== DRG2 – Developmentally-regulated GTP-binding protein 2, Bos taurus ==

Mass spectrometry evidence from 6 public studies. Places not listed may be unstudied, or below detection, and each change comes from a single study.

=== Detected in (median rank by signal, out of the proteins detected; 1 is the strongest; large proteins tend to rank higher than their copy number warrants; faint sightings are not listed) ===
MDBK cells | rank 1000 of 3100 (1 study)
MDBK cells (Bos taurus with Caprine alphaherpesvirus 1) | rank 1000 of 3100 (1 study)
granulosa cells | rank 1600 of 4100 (1 study)
myoblasts | rank 1800 of 4800 (1 study)
kidney | rank 1900 of 5200 (1 study)
submandibular gland | rank 2100 of 3100 (1 study)
arcuate nucleus | rank 2800 of 4300 (1 study)